Title: 5571907 – NADH dehydrogenase [ubiquinone] 1 alpha subcomplex subunit 9, mitochondrial, Aedes aegypti [Q16VZ4]

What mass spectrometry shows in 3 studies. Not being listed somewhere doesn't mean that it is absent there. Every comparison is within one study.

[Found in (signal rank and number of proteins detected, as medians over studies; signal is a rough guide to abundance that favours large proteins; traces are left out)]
  midgut | rank 180 of 2900 (1 study)
  adult female | rank 150 of 450 (1 study)
  testis (Aedes aegypti with Wolbachia pipientis) | rank 890 of 2400 (1 study)